== pdhA Pyruvate dehydrogenase E1 component subunit alpha in Rhizobium favelukesii ==

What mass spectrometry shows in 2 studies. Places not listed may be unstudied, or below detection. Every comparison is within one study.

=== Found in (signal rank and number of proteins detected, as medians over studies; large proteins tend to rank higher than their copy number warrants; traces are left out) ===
- cultured cells  rank 140 of 3300 (1 study)

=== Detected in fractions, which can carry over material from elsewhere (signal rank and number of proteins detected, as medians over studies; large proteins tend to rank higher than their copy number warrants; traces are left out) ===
- cultured cells, cytosol  rank 48 of 1800 (1 study)
- cultured cells, membranes  rank 60 of 2800 (1 study)